## PPP2CA (Serine/threonine-protein phosphatase 2A catalytic subunit alpha isoform), Sus scrofa [P67776]

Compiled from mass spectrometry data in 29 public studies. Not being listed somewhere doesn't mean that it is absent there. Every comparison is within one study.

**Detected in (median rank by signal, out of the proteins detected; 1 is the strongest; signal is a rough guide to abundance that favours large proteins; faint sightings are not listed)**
  caudate nucleus [no. 350 of 5100 (1 study)]
  pancreatic ductal organoids [no. 540 of 8300 (1 study)]
  monocyte-derived macrophages [no. 87 of 170 (1 study)]
  longissimus dorsi muscle [no. 480 of 5100 (1 study)]
  monocyte-derived macrophages (Sus scrofa with Suid alphaherpesvirus 1) [no. 97 of 200 (1 study)]
  cerebral cortex [no. 460 of 4600 (1 study)]
  pituitary gland [no. 580 of 6400 (1 study)]
  monocyte-derived macrophages (Sus scrofa with African swine fever virus) [no. 140 of 270 (1 study)]
  peripheral blood mononuclear cells [no. 450 of 2800 (1 study)]
  distal colon [no. 570 of 3200 (1 study)]
  retina [no. 270 of 630 (2 studies, 260 to 290)]
  muscle satellite cells [no. 560 of 2700 (1 study)]
  adenohypophysis [no. 600 of 2600 (1 study)]
  heart [no. 560 of 2400 (1 study)]
  stomach pylorus [no. 720 of 3000 (1 study)]
  pancreas [no. 1100 of 6500 (2 studies, 820 to 1300)]
  skeletal muscle (thigh) [no. 600 of 1700 (1 study)]
  granulosa cells [no. 880 of 3700 (2 studies, 520 to 1200)]
  ileum [no. 830 of 3300 (1 study)]
  airway leukocytes [no. 720 of 2400 (1 study)]
  jejunum [no. 860 of 3500 (1 study)]
  sperm [no. 620 of 1800 (1 study)]
  heart [no. 580 of 1400 (1 study)]
  stomach fundus [no. 780 of 2400 (1 study)]
  sperm [no. 670 of 1700 (1 study)]
  proximal colon [no. 980 of 3500 (1 study)]
  heart left ventricle [no. 600 of 1300 (1 study)]
  skeletal muscle (upper arm) [no. 670 of 1600 (1 study)]
  skeletal muscle [no. 720 of 1800 (2 studies, 630 to 810)]
  lung [no. 1100 of 4200 (2 studies, 560 to 1700)]
  WSL cells [no. 1000 of 3300 (2 studies, 730 to 1300)]
  duodenum [no. 1200 of 3500 (1 study)]
  anterior pituitary cells [no. 1700 of 6400 (1 study)]
  cecum [no. 1400 of 3500 (1 study)]
  liver [no. 1000 of 1900 (1 study)]
  oocytes [no. 1100 of 1700 (1 study)]